Arabidopsis thaliana SEC5A Exocyst complex component SEC5A [Q8S3U9]

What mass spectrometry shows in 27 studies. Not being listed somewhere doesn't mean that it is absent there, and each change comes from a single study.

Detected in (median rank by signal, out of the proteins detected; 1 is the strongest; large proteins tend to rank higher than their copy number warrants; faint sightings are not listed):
seed; no. 2300 of 7800 (1 study)
leaf epidermis (Arabidopsis thaliana with Fusarium graminearum); no. 1600 of 3600 (1 study)
cell suspension culture; no. 1900 of 4800 (1 study)
leaf epidermis; no. 1800 of 3700 (1 study)
shoot; no. 2300 of 6000 (3 studies, 1700 to 3800)
whole plant; no. 2500 of 6500 (3 studies, 2000 to 4200)
seedling; no. 2600 of 5400 (9 studies, middle half 2200 to 3000)
leaf; no. 2500 of 3800 (2 studies, 2100 to 2800)
root; no. 3100 of 5700 (4 studies, 1100 to 4900)
cultured cells; no. 3400 of 5100 (2 studies, 2200 to 4600)

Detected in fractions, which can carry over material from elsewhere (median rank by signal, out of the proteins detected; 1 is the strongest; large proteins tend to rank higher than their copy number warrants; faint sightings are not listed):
cultured cells, clathrin-coated vesicles; no. 810 of 3400 (1 study)
seed, polysomes; no. 1500 of 6400 (1 study)

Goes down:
seeds of Arabidopsis thaliana accession Cvi-0; imbibed (48 h) vs after-ripened seeds, monosomal fraction: 2.5× (n=3)

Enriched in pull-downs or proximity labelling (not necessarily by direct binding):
streptavidin pull-downs from biotin-treated rhm1-1 mutant seedlings expressing TurboID-YFP-LTI6b vs streptavidin pull-downs from biotin-treated rhm1-1 mutant seedlings without TurboID construct; TurboID-YFP-LTI6b pull-down vs untagged rhm1-1 background: 11× (n=3)
streptavidin pull-downs from 7-day-old Arabidopsis thaliana seedlings expressing TurboID-Venus-ROP6 vs streptavidin pull-downs from 7-day-old Arabidopsis thaliana seedlings expressing TurboID-YFP; TurboID-ROP6 pull-down vs TurboID-YFP alone, both IAA-treated: 8.4× (n=3)

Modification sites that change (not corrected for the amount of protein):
S208 phosphorylation (Q8S3U9): Arabidopsis thaliana suspension cell cultures; phosphate vs phosphate-starved: 3.2× lower (n=4)
S208 phosphorylation (Q8S3U9): Arabidopsis thaliana suspension cell cultures; phosphite vs phosphate-starved: 3.5× lower (n=3)
S210 phosphorylation (Q8S3U9): Arabidopsis thaliana suspension cell cultures; phosphate vs phosphate-starved: 3.4× lower (n=4)
S210 phosphorylation (Q8S3U9): Arabidopsis thaliana suspension cell cultures; phosphite vs phosphate-starved: 2.3× lower (n=3)
T205 phosphorylation (Q8S3U9): Arabidopsis thaliana suspension cell cultures; phosphate vs phosphate-starved: 3.6× lower (n=4)
T205 phosphorylation (Q8S3U9): Arabidopsis thaliana suspension cell cultures; phosphite vs phosphate-starved: 2.7× lower (n=3)